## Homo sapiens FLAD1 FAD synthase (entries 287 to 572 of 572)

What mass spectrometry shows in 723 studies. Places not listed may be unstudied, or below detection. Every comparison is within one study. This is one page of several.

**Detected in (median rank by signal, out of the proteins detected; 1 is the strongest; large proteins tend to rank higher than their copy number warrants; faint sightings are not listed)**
- PNT1A cells — no. 2800 of 5300 (1 study)
- T cells — no. 2400 of 4000 (3 studies, 2100 to 2700)
- iPSC-derived midbrain dopaminergic neurons — no. 3100 of 6800 (2 studies, 2800 to 3500)
- trophectoderm-like cells — no. 3500 of 8600 (1 study)
- MDA-MB-231 cells — no. 3200 of 7000 (9 studies, middle half 3100 to 3700)
- iPSC-derived neural cells — no. 3500 of 8300 (1 study)
- peripheral blood mononuclear cells — no. 3000 of 6100 (4 studies, 2200 to 3800)
- cultured breast cell line — no. 3200 of 6900 (1 study)
- bronchoalveolar lavage fluid — no. 2600 of 4600 (1 study)
- MRC-5 cells — no. 2900 of 5900 (1 study)
- cancer-associated fibroblasts — no. 3100 of 6700 (2 studies, 2200 to 4100)
- MV4-11 cells — no. 3100 of 6700 (5 studies, 2400 to 4400)
- HCT116 cells — no. 3100 of 6500 (20 studies, middle half 2700 to 3600)
- pericytes (Homo sapiens with Human immunodeficiency virus 1 with Severe acute respiratory syndrome coronavirus 2) — no. 3100 of 6500 (1 study)
- U251 cells — no. 3100 of 6600 (2 studies, 3000 to 3300)
- diffuse intrinsic pontine glioma cells — no. 2200 of 3300 (1 study)
- aortic endothelial cells — no. 3600 of 8600 (1 study)
- umbilical vein endothelial cells — no. 3000 of 5900 (2 studies, 2600 to 3400)
- H1299 cells — no. 3300 of 7300 (3 studies, 2400 to 4900)
- right atrium — no. 2800 of 5300 (1 study)
- chronic lymphocytic leukemia cells — no. 2300 of 3400 (2 studies, 2100 to 2500)
- T24 cells — no. 3400 of 7700 (2 studies, 3200 to 3600)
- Mono-Mac-6 cells — no. 3000 of 6000 (1 study)
- granulosa cells — no. 2600 of 4600 (1 study)
- JeKo-1 cells — no. 2900 of 5500 (1 study)
- subcutaneous adipose tissue — no. 2700 of 4800 (2 studies, 1600 to 3900)
- hESC-derived organoids — no. 3300 of 7200 (1 study)
- brain microvascular endothelial cells — no. 2700 of 4700 (4 studies, 2400 to 4800)
- HEL92.1.7 cells — no. 3000 of 5800 (1 study)
- left ventricle — no. 3000 of 5600 (4 studies, 2400 to 4100)
- pericytes (Homo sapiens with Severe acute respiratory syndrome coronavirus 2) — no. 3200 of 6500 (1 study)
- myocardium — no. 3100 of 6000 (1 study)
- embryoid bodies — no. 3400 of 7200 (1 study)
- A375 cells — no. 3100 of 6000 (10 studies, middle half 2600 to 3400)
- embryonic stem cells — no. 3400 of 7200 (5 studies, 1300 to 4200)
- skull — no. 2300 of 3300 (1 study)
- THP-1 cells (Homo sapiens with Semliki Forest virus) — no. 2800 of 4900 (1 study)
- liver sinusoidal endothelial cells — no. 3300 of 6800 (1 study)
- pheochromocytoma cells — no. 2400 of 3600 (1 study)
- urinary bladder — no. 2700 of 4600 (1 study)
- NLF cells — no. 2400 of 3600 (1 study)
- NBL-S cells — no. 2500 of 3900 (1 study)
- paraganglioma — no. 2400 of 3500 (1 study)
- TEX cells — no. 3300 of 6800 (1 study)
- liver metastasis — no. 3400 of 7000 (1 study)
- enteroids — no. 3200 of 6300 (1 study)
- MRC-5 cells (Homo sapiens with Simian adenovirus Y25 with Severe acute respiratory syndrome coronavirus 2) — no. 3100 of 5900 (1 study)
- GAMG cells — no. 3400 of 7000 (2 studies, 2400 to 4400)
- PEO1 cells — no. 3200 of 6300 (1 study)
- urothelial tumor cells — no. 2500 of 3700 (1 study)
- ML-2 cells — no. 3100 of 5800 (1 study)
- DU145 cells — no. 3200 of 6200 (2 studies, 2900 to 3600)
- ovarian clear cell carcinoma cells — no. 3200 of 6100 (1 study)
- substantia nigra — no. 2900 of 5000 (2 studies, 2700 to 3200)
- CD34+ bone marrow cells — no. 2600 of 4100 (1 study)
- HCT-15 cells — no. 3000 of 5400 (1 study)
- ChiPS4 cells — no. 2600 of 3900 (1 study)
- A549 cells (Homo sapiens with Human adenovirus C serotype 5) — no. 3100 of 5600 (1 study)
- EOL-1 cells — no. 3200 of 5900 (1 study)
- HUVEC-CS cells — no. 3200 of 5900 (1 study)
- A431 cells — no. 3700 of 8000 (2 studies, 3400 to 4000)
- exocrine pancreas parenchyma — no. 3200 of 5900 (1 study)
- peripheral blood AML blasts — no. 3100 of 5500 (1 study)
- pancreatic neuroendocrine neoplasm — no. 3500 of 7000 (1 study)
- memory T cells — no. 3100 of 5500 (1 study)
- BeWo b30 cells — no. 2700 of 4000 (1 study)
- AML cells — no. 3200 of 5800 (4 studies, 3000 to 3800)
- EBC-1 cells — no. 3500 of 7100 (1 study)
- ME-1 cells — no. 3200 of 5800 (1 study)
- OCI-AML3 cells — no. 2700 of 4100 (3 studies, 1900 to 2900)
- SEM cells — no. 3800 of 8100 (1 study)
- JHOC-5 cells — no. 3500 of 6900 (2 studies, 2100 to 4900)
- BLM cells — no. 3700 of 7700 (1 study)
- tonsil — no. 3000 of 5000 (1 study)
- U-937 cells — no. 3400 of 6400 (3 studies, 3000 to 3600)
- liver spheroids — no. 3300 of 5900 (1 study)
- A549-ACE2 cells — no. 3100 of 5100 (1 study)
- hippocampus — no. 3100 of 5300 (1 study)
- endothelial cells — no. 2800 of 4300 (1 study)
- pelvis — no. 3200 of 5400 (1 study)
- H4 cells — no. 3100 of 5100 (1 study)
- HFFF2 cells (Homo sapiens with Human betaherpesvirus 5) — no. 3600 of 6800 (1 study)
- microglia — no. 3700 of 7200 (1 study)
- HepG2 cells — no. 3800 of 7800 (11 studies, middle half 2600 to 4300)
- OCI-AML2 cells — no. 3400 of 6100 (1 study)
- SW1990 cells — no. 3600 of 7000 (1 study)
- valve interstitial cells — no. 3800 of 7600 (1 study)
- WM239A cells — no. 3700 of 7200 (1 study)
- KM12L4a cells — no. 3300 of 5600 (1 study)
- MUTZ-3 cells — no. 2800 of 4200 (1 study)
- blood platelets — no. 2800 of 4100 (1 study)
- Flp-In 293 cells — no. 3800 of 7700 (1 study)
- pancreatic islets — no. 3300 of 5800 (2 studies, 2400 to 4300)
- A549-hACE2 cells — no. 3600 of 6700 (1 study)
- KM12 cells — no. 3600 of 6700 (1 study)
- transplanted colon organoids — no. 3000 of 4700 (1 study)
- monocyte-derived macrophages — no. 3500 of 6300 (2 studies, 3300 to 3600)
- neurons — no. 3300 of 5800 (1 study)
- A549-hACE2 cells (Homo sapiens with Severe acute respiratory syndrome coronavirus 2) — no. 3600 of 6700 (1 study)
- tumor — no. 3500 of 6200 (1 study)
- double-positive cells — no. 3300 of 5800 (1 study)
- CD34+ hematopoietic stem/progenitor cells — no. 3700 of 7000 (1 study)
- ERα-CALUX cells — no. 3000 of 4700 (1 study)
- colon cancer cells — no. 3500 of 6100 (1 study)
- Kasumi-1 cells — no. 2900 of 4200 (3 studies, 1800 to 2900)
- fibroblasts (Homo sapiens with human cytomegalovirus) — no. 3600 of 6600 (1 study)
- interventricular septum — no. 3300 of 5400 (1 study)
- peripheral blood leukemia cells — no. 3300 of 5600 (3 studies, 2300 to 3500)
- HCC1937 cells — no. 2800 of 4100 (1 study)
- H441 cells — no. 3900 of 7700 (2 studies, 3000 to 4900)
- induced hepatocytes — no. 3400 of 5900 (1 study)
- MEL202 R625G-DEG cells — no. 4000 of 7900 (1 study)
- occipital artery — no. 2900 of 4200 (1 study)
- iPSC-derived macrophages — no. 4300 of 9100 (1 study)
- frontal cortex — no. 3200 of 5100 (2 studies, 2300 to 4100)
- synovial fibroblasts — no. 3500 of 6000 (1 study)
- A549-ACE2 cells (Homo sapiens with Severe acute respiratory syndrome coronavirus 2) — no. 3300 of 5400 (2 studies, 3000 to 3600)
- pancreatic tumor — no. 4100 of 8200 (2 studies, 3700 to 4500)
- intestinal organoid monolayers (Homo sapiens with microbial community) — no. 3600 of 6300 (1 study)
- pancreatic duct-like organoids — no. 3300 of 5200 (2 studies, 2700 to 3800)
- fibroblasts (Homo sapiens with Human betaherpesvirus 5) — no. 3800 of 6900 (1 study)
- hTERT RPE-1 cells — no. 4000 of 7800 (2 studies, 2800 to 5300)
- QBI-293 cells — no. 3800 of 7000 (1 study)
- OVCAR-8 cells — no. 3600 of 6300 (2 studies, 2600 to 4600)
- AC16 cells — no. 3700 of 6500 (2 studies, 3200 to 4200)
- HFFF-TERT fibroblasts (Homo sapiens with Human betaherpesvirus 5) — no. 3800 of 7000 (2 studies, 3700 to 3900)
- heart — no. 3000 of 4300 (2 studies, 3000 to 3100)
- EA.hy926 cells — no. 4100 of 7900 (2 studies, 3300 to 4900)
- bone marrow mesenchymal stromal cells — no. 3500 of 5800 (1 study)
- HLE-B3 cells — no. 3100 of 4600 (1 study)
- kidney tubular epithelial cells — no. 4400 of 9200 (1 study)
- retinal pigment epithelium — no. 3900 of 7100 (1 study)
- HMC3 cells — no. 4100 of 8100 (2 studies, 3000 to 5300)
- white matter — no. 3800 of 6900 (1 study)
- naive T cells — no. 3400 of 5400 (1 study)
- DKFZ-BT66 cells — no. 3500 of 5700 (1 study)
- craniopharyngioma — no. 3400 of 5300 (1 study)
- Caco-2 cells — no. 3900 of 7100 (2 studies, 3100 to 4800)
- prefrontal cortex — no. 4300 of 8500 (1 study)
- T-ALL cells — no. 4100 of 7500 (1 study)
- HEK293 Flp-In cells — no. 4300 of 8400 (1 study)
- brain — no. 3400 of 5100 (3 studies, 2000 to 3600)
- RCC4 cells — no. 3700 of 6300 (1 study)
- N/TERT keratinocytes — no. 3200 of 4700 (1 study)
- cerebral cortex — no. 3700 of 6100 (2 studies, 3400 to 4100)
- choroid plexus organoids — no. 3800 of 6300 (1 study)
- adrenal gland — no. 4000 of 6900 (2 studies, 3500 to 4500)
- THP-1 macrophages (Homo sapiens with Vaccinia virus) — no. 4100 of 7200 (1 study)
- iPSC-derived myoblasts — no. 3700 of 5700 (1 study)
- telencephalic organoids — no. 3800 of 5900 (1 study)
- iPSC-derived retinal pigment epithelium — no. 4300 of 7600 (1 study)
- LGG275 astrocytoma cells — no. 3600 of 5300 (1 study)
- SET-2 cells — no. 3800 of 5900 (1 study)
- exocrine pancreas — no. 3800 of 5800 (2 studies, 3100 to 4400)
- tumor pericytes — no. 3700 of 5600 (1 study)
- KG-1a cells — no. 3800 of 6000 (1 study)
- dermal microvascular endothelial cells — no. 4100 of 6700 (2 studies, 3700 to 4400)
- HaCaT cells (Homo sapiens with Human alphaherpesvirus 1) — no. 4100 of 6600 (1 study)
- SUM159PT cells — no. 3900 of 6000 (4 studies, 2200 to 4500)
- LNCaP AI cells — no. 4200 of 6700 (1 study)
- hepatic stellate cells — no. 4100 of 6400 (1 study)
- pancreatic stroma — no. 3700 of 5300 (1 study)
- SK-MEL-147 cells — no. 4600 of 8000 (1 study)
- low-grade serous ovarian carcinoma cell lines — no. 3800 of 5500 (1 study)
- A549-ACE2 cells (Homo sapiens with Severe acute respiratory syndrome-related coronavirus) — no. 3900 of 5700 (1 study)
- MEG-01 cells — no. 4400 of 7300 (2 studies, 3900 to 4900)
- foreskin fibroblasts — no. 4400 of 7200 (1 study)
- cholangiocytes — no. 4500 of 7500 (1 study)
- CD4+ T cells — no. 4600 of 7700 (2 studies, 4000 to 5100)
- mesenchymal stem cells — no. 4300 of 6900 (2 studies, 4300 to 4400)
- vertebra — no. 3900 of 5700 (1 study)
- ARPE-19 cells — no. 4800 of 8300 (1 study)
- TIG-3 cells — no. 4300 of 6700 (1 study)
- HFFF2 cells — no. 4300 of 6700 (1 study)
- mesangial cells — no. 4400 of 6800 (1 study)
- BJ-5ta cells — no. 4300 of 6400 (1 study)
- K029A cells — no. 4300 of 6600 (1 study)
- VL-17A cells — no. 4200 of 6100 (1 study)
- LPS141 cells — no. 4900 of 8200 (1 study)
- fibroblasts — no. 4600 of 7200 (2 studies, 4100 to 5100)
- iPSC-derived midbrain progenitor cells — no. 4400 of 6700 (1 study)
- MelJuSo cells — no. 4500 of 6700 (1 study)
- synovial membrane — no. 4600 of 7000 (1 study)
- HT-1080 cells — no. 5100 of 8500 (2 studies, 4900 to 5400)
- iPSC-derived astrocytes (Homo sapiens with JC polyomavirus) — no. 5000 of 7600 (1 study)
- IMR-90 cells — no. 5000 of 7500 (1 study)
- MD55A3 cells — no. 5300 of 7700 (1 study)

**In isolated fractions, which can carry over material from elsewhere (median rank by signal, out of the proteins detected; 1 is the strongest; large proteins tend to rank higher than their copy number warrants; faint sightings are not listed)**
- SH-SY5Y cells, mitochondria — no. 170 of 3000 (1 study)
- PC-3 cells, membranes — no. 780 of 4600 (1 study)
- K562 cells, mitochondria — no. 650 of 3100 (1 study)
- naive pluripotent stem cells, chromatin — no. 1100 of 5600 (1 study)
- HEK293 cells, mitochondria — no. 760 of 2700 (3 studies, 200 to 1600)

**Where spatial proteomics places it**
- mitochondrion — Flp-In 293 cells, MRC-5 cells, fibroblasts, HFFF2 cells, U2OS cells, HEK293 cells, SGBS adipocytes

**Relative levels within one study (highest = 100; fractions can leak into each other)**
- HCC1187 cells 100, SK-BR-3 cells 99, HCC70 cells 75, HCC1954 cells 75, down to HCC1937 cells 55
- HCC2157 cells 100, HCC1599 cells 81, MDA-MB-468 cells 50, MDA-MB-453 cells 47, down to HCC1937 cells 35
- PL-21 cells 100, SKM-1 cells 75, SIG-M5 cells 70, UT-7 cells 62, down to NB4 cells 11
- A375 cells 100, G-361 cells 91, SH-4 cells 83, SK-MEL-3 cells 50, down to RPMI-7951 cells 37
- MN-60 cells 100, TANOUE cells 92, ALL-PO cells 75, COG-LL-356h cells 65, down to DND-41 cells 30
- TT cells 100, COR-L24 cells 74, KYSE-270 cells 59, SU.86.86 cells 47
- SK-N-AS cells 100, HEK293T cells 62, CAL-33 cells 37, Jurkat cells 26
- HEK293T cells 100, HCT116 cells 88, U2OS cells 67, RPE1 cells 54
- HuH-1 cells 100, Hep3B cells 99, SNU-182 cells 57, PLC/PRF/5 cells 44, down to SNU-387 cells 27
- K562 cells 100, NCI-H2030 cells 92, NCI-H1975 cells 80, BLM cells 71, down to LPS141 cells 38
- PANC-1 cells 100, AsPC-1 cells 95, Panc 10.05 cells 72, MIA PaCa-2 cells 58, down to SW1990 cells 36
- HuH-1 cells 100, Hep3B cells 99, SNU-182 cells 57, PH5CH-LTm cells 50, down to SNU-387 cells 27
- NCI-H1437 cells culture medium 100, NCI-H23 cells culture medium 35, NCI-H1975 cells culture medium 25
- KURAMOCHI cells 100, NIH:OVCAR-3 cells 86, A2780 cells 71, JHOC-5 cells 66, down to ES-2 cells 44
- fractions of neural stem cells: cytosol 100, whole 89, nucleus 30
- K562 cells 100, MOLM-16 cells 64, NOMO-1 cells 34
- fractions of MDA-MB-231 cells: motile vesicles 100, blebbisomes 44, large extracellular vesicles 29, small extracellular vesicles 18

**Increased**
- 22Rv1 prostate cancer cells vs benign RWPE-1 cells, both in MEM, in human 22Rv1 prostate cancer cells vs human RWPE-1 benign prostate epithelial cells: 1.7× (n=3)
- osteogenic induction for 14 days vs growth medium (day 0), mock control cells, in human ASC/TERT1 adipose-derived mesenchymal stem cells carrying an empty vector: 2× (n=3)
- osteogenic induction for 14 days vs growth medium (day 0), control shRNA cells, in human ASC/TERT1 adipose-derived mesenchymal stem cells carrying a control shRNA vector: 1.8× (n=3)
- triple-negative breast tumor vs matched adjacent non-tumor tissue, in surgically resected breast tissue from patients with triple-negative breast cancer: 1.7× (n=9)
- STM METTL3 inhibitor vs DMSO, in cultured human cells: 1.5× (n=4)
- 60 days of differentiation vs undifferentiated stem cells, in human neocortex-derived neuroepithelial stem cell cultures: 2× (n=3)
- 90 days of differentiation vs undifferentiated stem cells, in human neocortex-derived neuroepithelial stem cell cultures: 2.7× (n=3)
- rosiglitazone vs solvent control, in adipocytes differentiated in culture from stromal vascular fraction cells of human subcutaneous adipose tissue: 1.9× (n=7)
- auranofin vs untreated control, in human HCT116 colorectal carcinoma cells: 2× (n=3)
- MRPS27 knockout vs wild type, in human HEK293 cells: 1.8× (n=4)
- hypoxia (1% O2, 1 week) vs normoxia (21% O2), in human HEK293 wild-type cells: 1.7× (n=3)
- MG132 vs DMSO in cysteine-free medium, in human HEK293T cells: 2.1× (n=4)
- serum-free substitute vs fetal bovine serum at seeding, 1 week culture, in 3D spheroids of primary human hepatocytes: 1.7× (n=4)
- narciclasine (24 h) vs DMSO, in human HMC3 microglial cells: 1.9× (n=3)
- iPSC 201B7 vs parental dermal fibroblasts, in human induced pluripotent stem cells 201B7 vs human dermal fibroblasts HDF1388 in culture: 3× (n=3)
- imatinib-resistant ImR vs parental K562, both drug-free, in human K562 chronic myeloid leukemia cells and their imatinib-resistant derivative ImR: 1.4× (n=4)
- hypoxia (1% O2, 48 h) then 5-day normoxic recovery vs normoxia at day 25, in iPSC-derived kidney organoids at day 25 of differentiation: 2.2× (n=4)
- hepatocellular carcinoma tumor vs adjacent non-tumor tissue, in liver tissue from patients with hepatocellular carcinoma: 2.7× (n=124)
- MALAT1 knockdown vs negative control, in human LM3 hepatocellular carcinoma cells: 2.4× (n=3)
- palbociclib (7 days) vs DMSO, serum-free medium for the last 24 h, in human MDA-MB-231 breast cancer cells: 1.3× (n=3)
- BCL2 inhibitor (72 h) vs DMSO, in human high-grade serous ovarian cancer cells: 8.1× (n=3)
- MEK inhibitor (72 h) vs DMSO, in human high-grade serous ovarian cancer cells: 10× (n=3)
- acinar cell carcinoma vs normal, in formalin-fixed paraffin-embedded pancreas tissue from people: 2.4× (n=9)
- 500 nM brequinar (7 days) vs DMSO, in human PaTu-8902 pancreatic cancer cells: 1.3× (n=3)
- 5 uM brequinar (7 days) vs DMSO, in human PaTu-8902 pancreatic cancer cells: 1.6× (n=3)
- 5 uM brequinar (24 h) vs DMSO, in human PaTu-8988T pancreatic cancer cells: 1.4× (n=3)
- signet ring carcinoma cells vs non-cancerous epithelial cells, in laser-microdissected cells from formalin-fixed prostate tissue of a patient with signet ring cell carcinoma: 2.1× (n=3)
- ZNF217 knockout vs wild type, in human RC-K8 lymphoma cell clones: 1.5× (n=4)
- day 18 vs day 0 of neuronal induction, 3D culture, in human ReNcell neural stem cells differentiated into neurons: 1.4× (n=2)
- differentiated vs undifferentiated, wild type, in human SH-SY5Y neuroblastoma cells: 1.7× (n=3)
- differentiation for 10 days vs undifferentiated, wild type, in human SH-SY5Y neuroblastoma cells: 1.8× (n=3)
- Semliki Forest virus infection vs mock, in human THP-1 cells: 1.9× (n=4)
- TA shRNA knockdown vs wild type (10 days), in human WaGa Merkel cell carcinoma cells: 1.6× (n=3)
- etoposide-resistant WERI-ETOR vs parental WERI-RB1, in human WERI-RB1 retinoblastoma cells: 1.5× (n=5)

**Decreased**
- 2-cell embryo vs germinal vesicle oocyte, in human oocytes and preimplantation embryos from clinically discarded material: 2.9× (n=2)
- day 25 vs day 0 of differentiation, in human cerebral organoids derived from stem cells: 1.3× (n=4)
- day 43 vs day 0 of differentiation, in human cerebral organoids derived from stem cells: 1.4× (n=4)
- day 70 vs day 0 of differentiation, in human cerebral organoids derived from stem cells: 1.3× (n=4)
- NAA35 knockout vs wild type, in human HAP1 cells: 6.9× (n=4)
- BRG1 knockout after 8 months vs early time point, in human HCT116 colorectal cancer cells: 1.3× (n=2)
- AAV5 triple transfection (72 h) vs mock transfection, in human FreeStyle 293-F (HEK293) suspension cells: 1.6× (n=3)
- day 8 vs day 0 of neuronal differentiation, in H9 human embryonic stem cells differentiating into induced neurons by NGN2 induction: 1.5× (n=2)
- day 10 vs day 0 of neuronal differentiation, in H9 human embryonic stem cells differentiating into induced neurons by NGN2 induction: 1.4× (n=2)
- day 12 vs day 0 of neuronal differentiation, in H9 human embryonic stem cells differentiating into induced neurons by NGN2 induction: 1.3× (n=2)
- day 7 of neuronal differentiation vs undifferentiated iPSCs, in human KOLF2.1J iPSCs differentiated into neurons in culture: 1.5× (n=5)
- day 10 of neuronal differentiation vs undifferentiated iPSCs, in human KOLF2.1J iPSCs differentiated into neurons in culture: 1.5× (n=5)
- day 28 of neuronal differentiation vs undifferentiated iPSCs, in human KOLF2.1J iPSCs differentiated into neurons in culture: 1.7× (n=5)
- day 4 of differentiation vs day 0 iPSCs, in human Ff-I01 iPSCs differentiated into hepatocyte-like cells in 2D culture: 1.3× (n=2)
- day 9 of differentiation vs day 0 iPSCs, in human Ff-I01 iPSCs differentiated into hepatocyte-like cells in 2D culture: 1.4× (n=3)
- day 11 of differentiation vs day 0 iPSCs, in human Ff-I01 iPSCs differentiated into hepatocyte-like cells in 2D culture: 1.7× (n=3)
- day 13 of differentiation vs day 0 iPSCs, in human Ff-I01 iPSCs differentiated into hepatocyte-like cells in 2D culture: 1.9× (n=3); this study has 2 more such comparisons
- bicalutamide-resistant vs parental, in human LNCaP prostate cancer cells grown as 3D organoids in matrix: 1.6× (n=4)
- long-term estrogen-deprived (LTED) vs parental, both serum-starved and unstimulated, in human MCF7 breast cancer cells: 1.9× (n=3)
- tamoxifen-resistant (TAMR) vs parental, both serum-starved and unstimulated, in human MCF7 breast cancer cells: 1.7× (n=3)
- tamoxifen-resistant (TAMR) cells with 4-hydroxytamoxifen vs parental cells in normal medium, in human MCF7 breast cancer cells: 1.6× (n=3)
- 500 nM decitabine vs untreated, in human SKOV3-IP1 ovarian cancer cells: 1.8× (n=3)

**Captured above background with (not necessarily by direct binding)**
- GFP-NRBP1 pull-down vs wild-type cells (no GFP), untreated, in anti-GFP pull-downs from human HEK293 cells: 2.3× (n=5, technical repeats)
- FLAG-USP19 pull-down vs FLAG-MXRA8 pull-down, in anti-FLAG pull-downs from human HEK293T cells: 2.3× (n=4)
- WEL028 (1 µM, 48 h) probe pull-down vs DMSO vehicle, FES S700C knock-in, in WEL028 probe streptavidin pull-downs from human HL-60 cells differentiated towards macrophages with PMA (16 nM, 48 h): quantified only in S700C WEL028 (n=3)
- POU5F1B-HA pull-down vs GFP control, in anti-HA pull-downs from human HT29 colorectal cancer cells with doxycycline-induced transgene: quantified only in HT29 POU5F1B (n=3)

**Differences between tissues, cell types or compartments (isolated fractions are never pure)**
- primary adipocytes vs stromal vascular fraction, in Homo sapiens: 2.4× higher (n=7)
- blood outgrowth endothelial cells vs umbilical vein endothelial cells, both untreated, in Homo sapiens: 1.5× higher (n=3)
- immune-enriched vs tumor-enriched cellular neighborhood, in archival FFPE triple-negative breast cancer tissue, laser-microdissected cellular neighborhoods: 2.2× lower (n=4)
- fibroblasts vs iPSCs, in Homo sapiens: 1.7× lower (n=3)
- foreskin fibroblasts vs H9 embryonic stem cells, in Homo sapiens: 1.4× lower (n=3)
- nuclear fraction vs cytoplasmic fraction, in Homo sapiens HEK293F cells: 2.5× lower (n=4)
- hepatic stellate cells vs hepatocytes, in Homo sapiens: 3.2× lower (n=3)
- KURAMOCHI vs OVSAHO cells, in Homo sapiens: 1.5× higher (n=6)
- KURAMOCHI vs CAOV3 cells, in Homo sapiens: 2.1× higher (n=6)
- liver sinusoidal endothelial cells vs hepatocytes, in Homo sapiens: 1.9× lower (n=3)
- MoVes vs small EVs, in extracellular vesicles from human MDA-MB-231 breast cancer cells: 5.5× higher (n=3)
- nucleus vs whole cell input, in human neural stem cells: 2.7× lower (n=4)
- nucleus vs cytosol, in human neural stem cells: 3.1× lower (n=4)
- skull vs pelvis, in Homo sapiens: 1.7× lower (n=15)

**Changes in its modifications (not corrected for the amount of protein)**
- S106 phosphorylation (Q8NFF5): DYRK1B-SFB overexpression (doxycycline, 36 h) vs DYRK1B control line, in human RPE1 epithelial cells: 2× lower (n=2)
- S106 phosphorylation (Q8NFF5): 4 days vs 0 min of differentiation, in human pluripotent stem cells differentiating into cerebral organoids: 1.3× lower (n=4)